# Homo sapiens DNA polymerase delta catalytic subunit (POLD1) (entries 1 to 268 of 806)

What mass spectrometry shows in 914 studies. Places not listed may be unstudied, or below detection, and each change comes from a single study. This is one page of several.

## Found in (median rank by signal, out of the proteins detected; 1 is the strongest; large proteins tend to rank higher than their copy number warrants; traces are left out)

CHP-212 cells  no. 52 of 1900 (1 study)
prostate cancer organoids  no. 160 of 7100 (1 study)
SK-MEL-2 cells  no. 200 of 6600 (1 study)
JJN-3 cells  no. 240 of 8400 (1 study)
LPS141 cells  no. 240 of 6600 (1 study)
BLM cells  no. 270 of 7700 (1 study)
SK-MEL-147 cells  no. 320 of 8000 (1 study)
cervical squamous cell carcinoma cells  no. 340 of 6300 (1 study)
LP-1 cells  no. 400 of 8100 (1 study)
HEL cells  no. 340 of 5500 (1 study)
OPM-2 cells  no. 490 of 8100 (1 study)
NALM-6 cells  no. 500 of 8100 (1 study)
RC-K8 cells  no. 520 of 7800 (1 study)
NCI-H1975 cells  no. 540 of 7900 (1 study)
MOLT-4 cells  no. 450 of 5600 (2 studies, 260 to 640)
D283 Med cells  no. 620 of 9600 (1 study)
U1 cells (Homo sapiens with Human immunodeficiency virus 1)  no. 530 of 6400 (1 study)
CD8+ CAR-T cells  no. 530 of 6400 (1 study)
OCI-Ly1 cells  no. 600 of 7900 (1 study)
HAP1 cells  no. 560 of 7000 (12 studies, middle half 440 to 920)
embryoid bodies  no. 580 of 7200 (1 study)
SK-BR-3 cells  no. 510 of 5600 (3 studies, 230 to 1700)
TEX cells  no. 600 of 6800 (1 study)
LM2 cells  no. 630 of 7400 (1 study)
ovarian clear cell carcinoma cells  no. 590 of 6100 (1 study)
VM-Cub-1 cells  no. 380 of 2400 (1 study)
KBM-7 cells  no. 700 of 7500 (1 study)
MDA-MB-231-LM2 cells  no. 620 of 5600 (1 study)
JeKo-1 cells  no. 620 of 5500 (1 study)
PeTa cells  no. 510 of 3700 (1 study)
EBC-1 cells  no. 720 of 7100 (1 study)
Flp-In 293 cells  no. 760 of 7700 (1 study)
QBI-293 cells  no. 730 of 7000 (1 study)
SCaBER cells  no. 650 of 5400 (1 study)
Mast97 cells  no. 850 of 8700 (1 study)
NCI-H292 cells  no. 700 of 6000 (1 study)
ventricular zone  no. 470 of 2600 (1 study)
KCNR cells  no. 870 of 8700 (1 study)
MCF10A cells  no. 760 of 6800 (6 studies, 190 to 3300)
brain organoids (Homo sapiens with Oropouche virus)  no. 680 of 5200 (1 study)
bronchial epithelial cells  no. 580 of 3700 (1 study)
HEK293 Flp-In cells  no. 880 of 8400 (1 study)
RT-112 cells  no. 490 of 2600 (1 study)
MKL-1 cells (Homo sapiens with Merkel cell polyomavirus)  no. 610 of 3900 (1 study)
HL-60 cells  no. 660 of 4600 (6 studies, 240 to 1800)
U937 cells  no. 750 of 5800 (5 studies, 250 to 1000)
astrocytes  no. 560 of 3200 (2 studies, 280 to 840)
MAST109 cells  no. 930 of 8700 (1 study)
bladder cancer cell lines  no. 700 of 4900 (1 study)
UM-UC-3 cells  no. 650 of 4100 (2 studies, 370 to 920)
ML-2 cells  no. 770 of 5800 (1 study)
Ewing sarcoma xenograft tumors (Homo sapiens with Mus musculus)  no. 760 of 5600 (1 study)
1BR3-hTERT cells  no. 880 of 7400 (1 study)
colon organoids  no. 770 of 5400 (2 studies, 660 to 890)
KYSE-270 cells  no. 960 of 8300 (1 study)
1321N1 cells  no. 1100 of 11000 (1 study)
PLB-985 cells  no. 830 of 5900 (1 study)
maternal-fetal contact region  no. 380 of 1200 (1 study)
COR-L24 cells  no. 1000 of 8500 (1 study)
NCI-H929 cells  no. 1000 of 8500 (1 study)
prostate cancer cells  no. 1000 of 8400 (2 studies, 300 to 1700)
WaGa cells (Homo sapiens with Merkel cell polyomavirus)  no. 720 of 4200 (1 study)
epidermis  no. 570 of 2600 (1 study)
iPSC-derived astrocytes  no. 930 of 6900 (2 studies, 910 to 960)
A549 cells (Homo sapiens with Human adenovirus C serotype 5)  no. 850 of 5600 (1 study)
naive pluripotent stem cells  no. 740 of 4300 (1 study)
A549 cells (Homo sapiens with Influenza B virus)  no. 840 of 5300 (1 study)
Huh7 cells (Homo sapiens with MERS coronavirus)  no. 950 of 6900 (1 study)
iPS cells  no. 670 of 3400 (5 studies, 450 to 2000)
lymphoblastoid cells  no. 690 of 3600 (2 studies, 570 to 820)
CHME3 cells  no. 710 of 3800 (1 study)
stem cell-derived cerebral organoids  no. 870 of 5600 (1 study)
NCI-H1568 cells  no. 980 of 7200 (1 study)
A549 cells (Homo sapiens with Influenza A virus)  no. 990 of 7100 (4 studies, 520 to 1300)
EOL-1 cells  no. 900 of 5900 (1 study)
embryo  no. 410 of 1200 (1 study)
MNT-1 cells  no. 900 of 5800 (2 studies, 480 to 1300)
OCI-AML2 cells  no. 880 of 5200 (2 studies, 810 to 950)
A2780 cells  no. 1000 of 7300 (3 studies, 280 to 1300)
KG-1a cells  no. 940 of 6000 (1 study)
embryonic stem cells  no. 1000 of 7100 (6 studies, 580 to 2300)
transplanted colon organoids  no. 850 of 4700 (1 study)
SW1710 cells  no. 630 of 2500 (1 study)
OCI-AML5 cells  no. 980 of 5900 (1 study)
T2 cells  no. 880 of 4700 (1 study)
OCI cells  no. 690 of 2900 (1 study)
MDA-MB-468 cells  no. 960 of 5600 (5 studies, 500 to 1400)
MM6 cells  no. 1000 of 5900 (1 study)
choroid plexus organoids  no. 1000 of 6300 (1 study)
PL-21 cells  no. 980 of 5700 (1 study)
EGI-1 cells  no. 1000 of 5800 (1 study)
LNCaP AI cells  no. 1100 of 6700 (1 study)
CD34+ hematopoietic stem/progenitor cells  no. 1100 of 7000 (1 study)
Mono-Mac-6 cells  no. 1000 of 6000 (1 study)
A549-hACE2 cells (Homo sapiens with Severe acute respiratory syndrome coronavirus 2)  no. 1100 of 6700 (1 study)
induced pluripotent stem cells  no. 1100 of 7000 (20 studies, middle half 730 to 1500)
SCC13 cells  no. 880 of 4400 (1 study)
SNU-423 cells  no. 1100 of 6600 (1 study)
NCI-H660 cells  no. 1300 of 9500 (1 study)
cultured breast cell line  no. 1100 of 6900 (1 study)
iPSC-derived midbrain progenitor cells  no. 1100 of 6700 (1 study)
LGG275 astrocytoma cells  no. 990 of 5300 (1 study)
A549-hACE2 cells  no. 1100 of 6700 (1 study)
Calu-3 cells  no. 1200 of 7400 (2 studies, 320 to 2000)
LX-2 cells  no. 1200 of 7300 (2 studies, 97 to 2300)
A673 cells  no. 1100 of 5900 (2 studies, 850 to 1300)
trophoblast stem cells  no. 1000 of 5200 (2 studies, 200 to 1800)
CD4+ T cells  no. 1200 of 7700 (3 studies, 1200 to 2300)
SW480 cells  no. 1200 of 6900 (7 studies, 200 to 2500)
MV4-11 cells  no. 1100 of 6300 (6 studies, 330 to 1600)
induced hepatocytes  no. 1100 of 5900 (1 study)
umbilical vein endothelial cells  no. 1100 of 5400 (3 studies, 1000 to 1800)
KG-1 cells  no. 1100 of 6000 (1 study)
endothelial colony forming cells  no. 1300 of 8300 (1 study)
HUVEC-CS cells  no. 1100 of 5900 (1 study)
giant cell tumor of bone cells  no. 1200 of 7000 (1 study)
22Rv1 cells  no. 1000 of 5100 (9 studies, middle half 940 to 1700)
NCI-H2030 cells  no. 1100 of 5600 (2 studies, 310 to 1900)
SD-1 cells  no. 1100 of 5700 (1 study)
LS180 cells  no. 1500 of 11000 (1 study)
iPSC-derived cardiac cells  no. 1200 of 6800 (1 study)
PNT1A cells  no. 1100 of 5300 (1 study)
H9 embryonic stem cells  no. 1000 of 4600 (1 study)
MEL202 R625G-DEG cells  no. 1300 of 7900 (1 study)
lymphoma cell lines  no. 1400 of 9100 (1 study)
Huh7 cells (Homo sapiens with SARS coronavirus)  no. 1200 of 6500 (1 study)
THP-1 macrophages (Homo sapiens with Vaccinia virus)  no. 1300 of 7200 (1 study)
Kasumi-1 cells  no. 1000 of 4500 (3 studies, 480 to 1200)
Burkitt lymphoma tumor  no. 1100 of 4900 (1 study)
OCI-AML3 cells  no. 1000 of 4300 (3 studies, 760 to 2100)
HCCLM3 cells  no. 1200 of 5800 (1 study)
T-ALL cells  no. 1100 of 4800 (2 studies, 690 to 1400)
Jurkat cells  no. 1200 of 5900 (18 studies, middle half 870 to 1600)
DU145 cells  no. 1200 of 6200 (2 studies, 650 to 1800)
bone marrow stromal stem cells  no. 950 of 3700 (1 study)
LS1034 cells  no. 1400 of 7900 (1 study)
HT-29 cells  no. 1300 of 7100 (6 studies, 210 to 2200)
B-ALL cells  no. 680 of 1800 (1 study)
Merkel cell carcinoma xenograft tumor (Homo sapiens with Mus musculus)  no. 1600 of 11000 (1 study)
THP-1 cells  no. 1100 of 5000 (16 studies, middle half 970 to 1500)
HMy2.C1R cells  no. 1400 of 7700 (1 study)
RS4;11 cells  no. 1200 of 5800 (1 study)
NCM460 cells  no. 590 of 1300 (1 study)
THP-1 cells (Homo sapiens with Semliki Forest virus)  no. 1100 of 4900 (1 study)
U2OS cells  no. 1100 of 5000 (19 studies, middle half 920 to 1400)
cancer cell lines  no. 1400 of 6900 (2 studies, 630 to 2100)
293T cells (Homo sapiens with Severe acute respiratory syndrome coronavirus 2)  no. 1400 of 7600 (1 study)
acute myeloid leukemia cells  no. 1100 of 4300 (1 study)
PC-3 cells  no. 1300 of 5800 (10 studies, middle half 970 to 1900)
ME-1 cells  no. 1200 of 5800 (1 study)
HaCaT cells (Homo sapiens with Human alphaherpesvirus 1)  no. 1300 of 5800 (1 study)
UT-7 cells  no. 1300 of 5900 (1 study)
mammary xenograft tumor (Homo sapiens with Mus musculus)  no. 1500 of 8100 (1 study)
SIG-M5 cells  no. 1300 of 5800 (1 study)
DAOY cells  no. 1300 of 5900 (2 studies, 1100 to 1500)
trophectoderm-like cells  no. 1600 of 8600 (1 study)
SW480 and SW620 cells  no. 1000 of 3700 (1 study)
SW1463 cells  no. 1600 of 8600 (1 study)
skin  no. 1200 of 5000 (4 studies, 900 to 3100)
SaOS-2 cells  no. 1400 of 7000 (1 study)
SK-MEL-28 cells  no. 1800 of 11000 (1 study)
SU.86.86 cells  no. 1500 of 7900 (1 study)
MOLM-13 cells  no. 1200 of 4800 (4 studies, 540 to 1700)
SET-2 cells  no. 1300 of 5900 (1 study)
HEL92.1.7 cells  no. 1300 of 5800 (1 study)
SNU-C5 cells (Homo sapiens with Escherichia coli)  no. 1700 of 9100 (1 study)
vertebra bone marrow  no. 1300 of 5400 (1 study)
peripheral blood AML blasts  no. 1300 of 5500 (1 study)
VCaP cells  no. 1400 of 6300 (2 studies, 350 to 2500)
H1792 cells  no. 950 of 2900 (1 study)
Ramos cells  no. 1200 of 4500 (5 studies, 840 to 2400)
neural progenitor cells  no. 1500 of 7300 (3 studies, 1100 to 1900)
92-1 cells  no. 970 of 2900 (1 study)
pancreatic stroma  no. 1300 of 5300 (1 study)
gingival fibroblasts (Homo sapiens with Human alphaherpesvirus 1)  no. 1300 of 5200 (1 study)
LM3 cells  no. 1300 of 5300 (1 study)
neural stem cell spheroids  no. 930 of 2600 (1 study)
IGROV1 cells  no. 1300 of 5200 (1 study)
MelJuSo cells  no. 1300 of 5000 (2 studies, 710 to 1900)
NT2-D1 cells  no. 1300 of 4800 (1 study)
T47D cells  no. 1400 of 5600 (5 studies, 820 to 2100)
C1R cells  no. 860 of 2200 (1 study)
medulloblastoma  no. 1600 of 7700 (2 studies, 1300 to 1900)
SKM-1 cells  no. 1400 of 6000 (1 study)
KM12 cells  no. 1400 of 5500 (2 studies, 1300 to 1400)
glioblastoma cells  no. 1500 of 6400 (5 studies, 610 to 4900)
PEER cells  no. 1100 of 3400 (1 study)
H1299 cells  no. 1600 of 7300 (3 studies, 1400 to 4300)
HEK293T cells  no. 1400 of 5500 (42 studies, middle half 920 to 1900)
RPMI-8226 cells  no. 1400 of 6200 (2 studies, 800 to 2100)
HFFF-TERT fibroblasts (Homo sapiens with human cytomegalovirus)  no. 1400 of 5800 (1 study)
KM12L4a cells  no. 1400 of 5600 (1 study)
A549 cells  no. 1500 of 6500 (23 studies, middle half 1200 to 1800)
A431 cells  no. 1700 of 7900 (3 studies, 400 to 2900)
GP2d cells  no. 1500 of 6200 (1 study)
pluripotent stem cells  no. 1400 of 5600 (1 study)
OECM-1 cells  no. 1600 of 6700 (1 study)
SNU-C5 cells  no. 1700 of 8000 (1 study)
LN-229 cells  no. 1000 of 2900 (1 study)
ALL-SIL cells  no. 1100 of 3300 (1 study)
CD34+ bone marrow cells  no. 1200 of 4100 (1 study)
telencephalic organoids  no. 1500 of 5900 (1 study)
LNCaP cells  no. 1500 of 6300 (5 studies, 450 to 3000)
SW1990 cells  no. 1600 of 7000 (1 study)
KARPAS-45 cells  no. 1100 of 3400 (1 study)
SW620 cells  no. 1600 of 6500 (5 studies, 1100 to 2300)
P12-ICHIKAWA cells  no. 1100 of 3300 (1 study)
MD55A3 cells  no. 1700 of 7700 (1 study)
Ewing sarcoma cells  no. 1700 of 7300 (1 study)
colorectal tumor  no. 1800 of 8000 (2 studies, 1300 to 2300)
K562 cells  no. 1500 of 5900 (23 studies, middle half 870 to 1800)
bone marrow mesenchymal stem cells  no. 1700 of 7100 (1 study)
HEK293 cells  no. 1500 of 6000 (45 studies, middle half 870 to 1800)
HEK293A cells  no. 1300 of 4400 (1 study)
MM.1S cells  no. 1500 of 5600 (8 studies, middle half 920 to 2100)
BJ-5ta cells  no. 1600 of 6400 (1 study)
MO3.13 cells  no. 990 of 2400 (2 studies, 970 to 1000)
MOLT-16 cells  no. 1200 of 3400 (1 study)
cultured cancer cells  no. 1800 of 8300 (1 study)
exocrine pancreas parenchyma  no. 1600 of 5900 (1 study)
iPSC-derived podocytes  no. 1200 of 3400 (1 study)
GSC456 glioblastoma stem cells  no. 1700 of 7000 (1 study)
KMS-34 cells  no. 1400 of 4700 (1 study)
low-grade serous ovarian cancer cells  no. 1200 of 3400 (1 study)
lung  no. 1800 of 7300 (4 studies, 1400 to 5200)
activated CD4+ T cells  no. 1200 of 3400 (1 study)
osteosarcoma cells  no. 1700 of 7100 (1 study)
NCI-H23 cells  no. 1500 of 5400 (2 studies, 530 to 2500)
H441 cells  no. 1800 of 7600 (3 studies, 1200 to 1900)
ChiPS4 cells  no. 1300 of 3900 (1 study)
T cells  no. 1300 of 4000 (7 studies, 540 to 2600)
CCRF-CEM cells  no. 1300 of 3600 (1 study)
Calu-3 cells (Homo sapiens with Severe acute respiratory syndrome coronavirus 2)  no. 1800 of 7400 (4 studies, 320 to 2500)
PSN1 cells  no. 2000 of 8900 (1 study)
HFFF-TERT fibroblasts (Homo sapiens with Vaccinia virus)  no. 1800 of 6900 (2 studies, 1700 to 1800)
A375 cells  no. 1600 of 6000 (13 studies, middle half 1300 to 2200)
SUM159PT cells  no. 1600 of 5600 (5 studies, 790 to 2500)
liver metastasis  no. 1800 of 7000 (1 study)
SUIT-2 cells  no. 1100 of 2500 (1 study)
T24 cells  no. 1600 of 5700 (3 studies, 670 to 1800)
iPSC-derived neuronal cells  no. 1900 of 7600 (1 study)
CD8+ T cells  no. 1100 of 2500 (2 studies, 850 to 1300)
fibroblasts (Homo sapiens with Human betaherpesvirus 5)  no. 1800 of 6900 (1 study)
RKO cells  no. 1600 of 5600 (8 studies, middle half 1400 to 1700)
HFFF-TERT fibroblasts  no. 1800 of 6900 (2 studies, 1700 to 1800)
HLE-B3 cells  no. 1500 of 4600 (1 study)
293T cells  no. 1600 of 5400 (2 studies, 1400 to 1700)
A549-ACE2 cells  no. 1600 of 5700 (3 studies, 660 to 2900)
hESC-derived organoids  no. 1800 of 7200 (1 study)
CD4+ CAR-T cells  no. 1500 of 5100 (1 study)
brain microvascular endothelial cells  no. 1500 of 4900 (5 studies, 820 to 4200)
endometrial organoids  no. 700 of 1100 (1 study)
RD cells  no. 1900 of 7700 (2 studies, 1800 to 2000)
medulloblastoma tumor  no. 2000 of 8300 (1 study)
neural stem cells  no. 2000 of 8400 (2 studies)
lentoid bodies  no. 2000 of 8700 (1 study)
rectal cancer  no. 1400 of 4000 (1 study)
BT-549 cells  no. 1700 of 5900 (4 studies, 660 to 2000)
Flp-In T-REx 293 cells  no. 2000 of 8300 (1 study)
Huh7 cells  no. 1900 of 7500 (8 studies, middle half 1600 to 2800)
H460 cells  no. 1800 of 6500 (1 study)
limbal epithelial stem cells  no. 1400 of 4100 (1 study)
MDA-MB-231 cells  no. 1600 of 4900 (30 studies, middle half 1200 to 2000)
A549-ACE2 cells (Homo sapiens with Severe acute respiratory syndrome coronavirus 2)  no. 1700 of 5700 (3 studies, 780 to 2800)
HPB-ALL cells  no. 1300 of 3200 (1 study)
glioma stem cells  no. 1900 of 7000 (3 studies, 1200 to 2300)
hTERT RPE-1 cells  no. 2000 of 7800 (2 studies, 1800 to 2200)
Huh1 cells  no. 1700 of 5900 (2 studies, 1100 to 2400)